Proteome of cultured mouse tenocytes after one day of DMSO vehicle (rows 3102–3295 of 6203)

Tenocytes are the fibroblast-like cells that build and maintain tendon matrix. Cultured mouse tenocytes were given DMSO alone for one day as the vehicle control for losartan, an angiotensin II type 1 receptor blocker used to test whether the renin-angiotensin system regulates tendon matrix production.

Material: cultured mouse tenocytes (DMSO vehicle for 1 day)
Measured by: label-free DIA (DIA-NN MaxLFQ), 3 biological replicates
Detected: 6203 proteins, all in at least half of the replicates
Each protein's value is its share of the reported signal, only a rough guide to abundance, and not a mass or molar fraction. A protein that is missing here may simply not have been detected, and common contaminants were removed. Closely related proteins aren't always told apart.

| Gene name | Accession | Description | Abundance (ppm) |
| --- | --- | --- | --- |
| Msmo1 | Q9CRA4 | Methylsterol monooxygenase 1 | 36 |
| Ece1 | Q4PZA2 | Endothelin-converting enzyme 1 | 36 |
| Mtpap | Q9D0D3 | Poly(A) RNA polymerase, mitochondrial | 36 |
| Trim3 | Q9R1R2 | Tripartite motif-containing protein 3 | 36 |
| Svil | Q8K4L3 | Supervillin | 36 |
| Pgghg | Q8BP56 | Protein-glucosylgalactosylhydroxylysine glucosidase | 36 |
| Cdc27 | A2A6Q5 | Cell division cycle protein 27 homolog | 36 |
| Nub1 | P54729 | NEDD8 ultimate buster 1 | 36 |
| Vps4a | Q8VEJ9 | Vacuolar protein sorting-associated protein 4A | 36 |
| Ythdc1 | E9Q5K9 | YTH domain-containing protein 1 | 36 |
| Csnk1g3 | Q8C4X2 | Casein kinase I isoform gamma-3 | 36 |
| Ap1s2 | Q9DB50 | AP-1 complex subunit sigma-2 | 36 |
| Shoc2 | O88520 | Leucine-rich repeat protein SHOC-2 | 36 |
| Wdr70 | Q3TWF6 | WD repeat-containing protein 70 | 36 |
| Znf516 | Q7TSH3 | Zinc finger protein 516 | 36 |
| Tmem30a | Q8VEK0 | Cell cycle control protein 50A | 36 |
| Slc20a2 | Q80UP8 | Sodium-dependent phosphate transporter 2 | 36 |
| Auh | Q9JLZ3 | Methylglutaconyl-CoA hydratase, mitochondrial | 36 |
| App | P12023 | Amyloid-beta precursor protein | 36 |
| Use1 | Q9CQ56 | Vesicle transport protein USE1 | 36 |
| Zc3h14 | Q8BJ05 | Zinc finger CCCH domain-containing protein 14 | 36 |
| Mgat1 | P27808 | Alpha-1,3-mannosyl-glycoprotein 2-beta-N-acetylglucosaminyltransferase | 36 |
| Exosc10 | P56960 | Exosome complex component 10 | 36 |
| Polr1b | P70700 | DNA-directed RNA polymerase I subunit RPA2 | 36 |
| Cog3 | Q8CI04 | Conserved oligomeric Golgi complex subunit 3 | 36 |
| Smpd1 | Q04519 | Sphingomyelin phosphodiesterase | 36 |
| Arfgef1 | G3X9K3 | Brefeldin A-inhibited guanine nucleotide-exchange protein 1 | 36 |
| Keap1 | Q9Z2X8 | Kelch-like ECH-associated protein 1 | 36 |
| Dnm3 | Q8BZ98 | Dynamin-3 | 36 |
| Pus1 | Q9WU56 | Pseudouridylate synthase 1 homolog | 36 |
| Relch | Q148V7 | RAB11-binding protein RELCH | 36 |
| Cdkn2aip | Q8BI72 | CDKN2A-interacting protein | 36 |
| S100a11 | P50543 | Protein S100-A11 | 36 |
| Slc35a1 | Q61420 | CMP-sialic acid transporter | 36 |
| Plekha2 | Q9ERS5 | Pleckstrin homology domain-containing family A member 2 | 36 |
| Mms19 | Q9D071 | MMS19 nucleotide excision repair protein homolog | 36 |
| Dpp8 | Q80YA7 | Dipeptidyl peptidase 8 | 36 |
| Qtrt1 | Q9JMA2 | Queuine tRNA-ribosyltransferase catalytic subunit 1 | 36 |
| Osbpl5 | Q9ER64 | Oxysterol-binding protein-related protein 5 | 36 |
| Aarsd1 | Q3THG9 | Alanyl-tRNA editing protein Aarsd1 | 36 |
| Nr2f2 | P43135 | COUP transcription factor 2 | 36 |
| Flad1 | Q8R123 | FAD synthase | 36 |
| Trim25 | Q61510 | E3 ubiquitin/ISG15 ligase TRIM25 | 36 |
| Supt6h | Q62383 | Transcription elongation factor SPT6 | 36 |
| Sdf2 | Q9DCT5 | Stromal cell-derived factor 2 | 36 |
| Exoc2 | Q9D4H1 | Exocyst complex component 2 | 36 |
| Prkcd | P28867 | Protein kinase C delta type | 36 |
| Sacs | Q9JLC8 | Sacsin | 36 |
| Nherf1 | P70441 | Na(+)/H(+) exchange regulatory cofactor NHE-RF1 | 36 |
| Rpap3 | Q9D706 | RNA polymerase II-associated protein 3 | 36 |
| Kiaa2013 | Q91X21 | Uncharacterized protein KIAA2013 | 36 |
| Myo7a | P97479 | Unconventional myosin-VIIa | 36 |
| Stambpl1 | Q76N33 | AMSH-like protease | 36 |
| Bud13 | Q8R149 | BUD13 homolog | 35 |
| Lmf2 | Q8C3X8 | Lipase maturation factor 2 | 35 |
| Cops7b | Q8BV13 | COP9 signalosome complex subunit 7b | 35 |
| Gripap1 | Q8VD04 | GRIP1-associated protein 1 | 35 |
| Mecp2 | Q9Z2D6 | Methyl-CpG-binding protein 2 | 35 |
| Itprip | Q3TNL8 | Inositol 1,4,5-trisphosphate receptor-interacting protein | 35 |
| Bmp1 | P98063 | Bone morphogenetic protein 1 | 35 |
| Luc7l | Q9CYI4 | Putative RNA-binding protein Luc7-like 1 | 35 |
| Tmem165 | P52875 | Putative divalent cation/proton antiporter TMEM165 | 35 |
| Cst3 | P21460 | Cystatin-C | 35 |
| Steap2 | Q8BWB6 | Metalloreductase STEAP2 | 35 |
| Mtco1 | P00397 | Cytochrome c oxidase subunit 1 | 35 |
| Cdk6 | Q64261 | Cyclin-dependent kinase 6 | 35 |
| Fzd7 | Q61090 | Frizzled-7 | 35 |
| Vps13c | Q8BX70 | Intermembrane lipid transfer protein VPS13C | 35 |
| Osbpl1a | Q91XL9 | Oxysterol-binding protein-related protein 1 | 35 |
| Wdr55 | Q9CX97 | WD repeat-containing protein 55 | 35 |
| Exoc6b | A6H5Z3 | Exocyst complex component 6B | 35 |
| Ilvbl | Q8BU33 | 2-hydroxyacyl-CoA lyase 2 | 35 |
| Wbp4 | Q61048 | WW domain-binding protein 4 | 35 |
| Abcd1 | P48410 | ATP-binding cassette sub-family D member 1 | 35 |
| Drap1 | Q9D6N5 | Dr1-associated corepressor | 35 |
| Agk | Q9ESW4 | Acylglycerol kinase, mitochondrial | 35 |
| Ubxn6 | Q99PL6 | UBX domain-containing protein 6 | 35 |
| Nvl | Q9DBY8 | Nuclear valosin-containing protein-like | 35 |
| Pip5k1a | P70182 | Phosphatidylinositol 4-phosphate 5-kinase type-1 alpha | 35 |
| Sh3bp1 | P55194 | SH3 domain-binding protein 1 | 35 |
| Otulin | Q3UCV8 | Ubiquitin thioesterase otulin | 35 |
| Reep3 | Q99KK1 | Receptor expression-enhancing protein 3 | 35 |
| Pdcl | Q9DBX2 | Phosducin-like protein | 35 |
| Pigt | Q8BXQ2 | GPI-anchor transamidase component PIGT | 35 |
| Ltv1 | Q6NSQ7 | Protein LTV1 homolog | 35 |
| Ddx47 | Q9CWX9 | Probable ATP-dependent RNA helicase DDX47 | 35 |
| Vps52 | Q8C754 | Vacuolar protein sorting-associated protein 52 homolog | 35 |
| Abhd16a | Q9Z1Q2 | Phosphatidylserine lipase ABHD16A | 35 |
| Ppa2 | Q91VM9 | Inorganic pyrophosphatase 2, mitochondrial | 35 |
| Stambp | Q9CQ26 | STAM-binding protein | 35 |
| Las1l | A2BE28 | Ribosomal biogenesis protein LAS1L | 35 |
| Ptpn2 | Q06180 | Tyrosine-protein phosphatase non-receptor type 2 | 35 |
| Paf1 | Q8K2T8 | RNA polymerase II-associated factor 1 homolog | 35 |
| Kntc1 | Q8C3Y4 | Kinetochore-associated protein 1 | 35 |
| Lzic | Q8K3C3 | Protein LZIC | 35 |
| Prpsap2 | Q8R574 | Phosphoribosyl pyrophosphate synthase-associated protein 2 | 35 |
| Cnot4 | Q8BT14 | CCR4-NOT transcription complex subunit 4 | 35 |
| Mrpl4 | Q9DCU6 | Large ribosomal subunit protein uL4m | 35 |
| Get4 | Q9D1H7 | Golgi to ER traffic protein 4 homolog | 35 |
| Cab39l | Q9DB16 | Calcium-binding protein 39-like | 35 |
| Rps6ka4 | Q9Z2B9 | Ribosomal protein S6 kinase alpha-4 | 35 |
| Atg4b | Q8BGE6 | Cysteine protease ATG4B | 35 |
| Slit2 | Q9R1B9 | Slit homolog 2 protein | 35 |
| Cox15 | Q8BJ03 | Heme A synthase COX15 | 35 |
| Sash1 | P59808 | SAM and SH3 domain-containing protein 1 | 35 |
| Utp18 | Q5SSI6 | U3 small nucleolar RNA-associated protein 18 homolog | 35 |
| Gpt2 | Q8BGT5 | Alanine aminotransferase 2 | 34 |
| Myo9b | Q9QY06 | Unconventional myosin-IXb | 34 |
| Tbce | Q8CIV8 | Tubulin-specific chaperone E | 34 |
| Smpd2 | O70572 | Sphingomyelin phosphodiesterase 2 | 34 |
| Cep131 | Q62036 | Centrosomal protein of 131 kDa | 34 |
| Tgoln1 | Q62313 | Trans-Golgi network integral membrane protein 1 | 34 |
| Nfic | P70255 | Nuclear factor 1 C-type | 34 |
| Ripk2 | P58801 | Receptor-interacting serine/threonine-protein kinase 2 | 34 |
| Akap13 | E9Q394 | A-kinase anchor protein 13 | 34 |
| Gcfc2 | Q8BKT3 | Intron Large complex component GCFC2 | 34 |
| Ash2l | Q91X20 | Set1/Ash2 histone methyltransferase complex subunit ASH2 | 34 |
| Ak6 | Q8VCP8 | Adenylate kinase isoenzyme 6 | 34 |
| Arl5a | Q80ZU0 | ADP-ribosylation factor-like protein 5A | 34 |
| Brcc3 | P46737 | Lys-63-specific deubiquitinase BRCC36 | 34 |
| Gramd4 | Q8CB44 | GRAM domain-containing protein 4 | 34 |
| Slc1a3 | P56564 | Excitatory amino acid transporter 1 | 34 |
| Ptprk | P35822 | Receptor-type tyrosine-protein phosphatase kappa | 34 |
| Hspbap1 | Q8BK58 | HSPB1-associated protein 1 | 34 |
| Stag2 | O35638 | Cohesin subunit SA-2 | 34 |
| Fer | P70451 | Tyrosine-protein kinase Fer | 34 |
| Ufsp2 | Q99K23 | Ufm1-specific protease 2 | 34 |
| Lig3 | P97386 | DNA ligase 3 | 34 |
| Sardh | Q99LB7 | Sarcosine dehydrogenase, mitochondrial | 34 |
| Tbc1d10b | Q8BHL3 | TBC1 domain family member 10B | 34 |
| Tpbg | Q9Z0L0 | Trophoblast glycoprotein | 34 |
| Kiaa1671 | Q8BRV5 | Uncharacterized protein KIAA1671 | 34 |
| Sde2 | Q8K1J5 | Splicing regulator SDE2 | 34 |
| Tk1 | P04184 | Thymidine kinase, cytosolic | 34 |
| Hras | Q61411 | GTPase HRas | 34 |
| Rbmx | Q9WV02 | RNA-binding motif protein, X chromosome | 34 |
| Cggbp1 | Q8BHG9 | CGG triplet repeat-binding protein 1 | 34 |
| Bltp3b | A2RSJ4 | Bridge-like lipid transfer protein family member 3B | 34 |
| Ppp2r5c | Q60996 | Serine/threonine-protein phosphatase 2A 56 kDa regulatory subunit gamma isoform | 34 |
| Nop14 | Q8R3N1 | Nucleolar protein 14 | 34 |
| Dlgap4 | B1AZP2 | Disks large-associated protein 4 | 34 |
| Cebpz | P53569 | CCAAT/enhancer-binding protein zeta | 34 |
| Rprd1b | Q9CSU0 | Regulation of nuclear pre-mRNA domain-containing protein 1B | 34 |
| Nit2 | Q9JHW2 | Omega-amidase NIT2 | 34 |
| Egln1 | Q91YE3 | Egl nine homolog 1 | 34 |
| Xpot | Q9CRT8 | Exportin-T | 34 |
| Llgl1 | Q80Y17 | Lethal(2) giant larvae protein homolog 1 | 34 |
| Kcmf1 | Q80UY2 | E3 ubiquitin-protein ligase KCMF1 | 34 |
| Tcaf1 | Q8BNE1 | TRPM8 channel-associated factor 1 | 34 |
| Ncbp3 | Q8BZR9 | Nuclear cap-binding protein subunit 3 | 34 |
| H2ac21 | Q64522 | Histone H2A type 2-B | 34 |
| Tle3 | Q08122 | Transducin-like enhancer protein 3 | 34 |
| Kirrel1 | Q80W68 | Kin of IRRE-like protein 1 | 34 |
| Lgals8 | Q9JL15 | Galectin-8 | 34 |
| Mrpl9 | Q99N94 | Large ribosomal subunit protein bL9m | 34 |
| Sf3b6 | P59708 | Splicing factor 3B subunit 6 | 34 |
| Akap1 | O08715 | A-kinase anchor protein 1, mitochondrial | 34 |
| Cpe | Q00493 | Carboxypeptidase E | 34 |
| Camlg | P49070 | Guided entry of tail-anchored proteins factor CAMLG | 34 |
| Wdr74 | Q8VCG3 | WD repeat-containing protein 74 | 34 |
| Nt5dc1 | Q8C5P5 | 5'-nucleotidase domain-containing protein 1 | 34 |
| Tmem119 | Q8R138 | Transmembrane protein 119 | 34 |
| Trmt1 | Q3TX08 | tRNA (guanine(26)-N(2))-dimethyltransferase | 34 |
| Bcr | Q6PAJ1 | Breakpoint cluster region protein | 34 |
| Hspa13 | Q8BM72 | Heat shock 70 kDa protein 13 | 34 |
| Frk | Q922K9 | Tyrosine-protein kinase FRK | 34 |
| Carnmt1 | Q80UY1 | Carnosine N-methyltransferase | 34 |
| Npnt | Q91V88 | Nephronectin | 34 |
| Fntb | Q8K2I1 | Protein farnesyltransferase subunit beta | 33 |
| Ripor1 | Q68FE6 | Rho family-interacting cell polarization regulator 1 | 33 |
| Dap3 | Q9ER88 | Small ribosomal subunit protein mS29 | 33 |
| Man2c1 | Q91W89 | Alpha-mannosidase 2C1 | 33 |
| Tbc1d5 | Q80XQ2 | TBC1 domain family member 5 | 33 |
| Zdhhc13 | Q9CWU2 | Palmitoyltransferase ZDHHC13 | 33 |
| Sdad1 | Q80UZ2 | Protein SDA1 homolog | 33 |
| Dnajc19 | Q9CQV7 | Mitochondrial import inner membrane translocase subunit TIM14 | 33 |
| Srgap2 | Q91Z67 | SLIT-ROBO Rho GTPase-activating protein 2 | 33 |
| Rasa2 | P58069 | Ras GTPase-activating protein 2 | 33 |
| Rrp1 | P56183 | Ribosomal RNA processing protein 1 homolog A | 33 |
| Micu1 | Q8VCX5 | Calcium uptake protein 1, mitochondrial | 33 |
| Uqcrq | Q9CQ69 | Cytochrome b-c1 complex subunit 8 | 33 |
| Sms | P97355 | Spermine synthase | 33 |
| Tax1bp1 | Q3UKC1 | Tax1-binding protein 1 homolog | 33 |
| Met | P16056 | Hepatocyte growth factor receptor | 33 |
| Gas2 | P11862 | Growth arrest-specific protein 2 | 33 |
| Nradd | Q8CJ26 | Death domain-containing membrane protein NRADD | 33 |
| Tox4 | Q8BU11 | TOX high mobility group box family member 4 | 33 |
| Utp6 | Q8VCY6 | U3 small nucleolar RNA-associated protein 6 homolog | 33 |
| Tulp3 | O88413 | Tubby-related protein 3 | 33 |
| Plek | Q9JHK5 | Pleckstrin | 33 |
| Septin10 | Q8C650 | Septin-10 | 33 |
| Zbtb8os | Q505B7 | Protein archease | 33 |
| Q91V76 | Q91V76 | Ester hydrolase C11orf54 homolog | 33 |
| Kdm5c | P41230 | Lysine-specific demethylase 5C | 33 |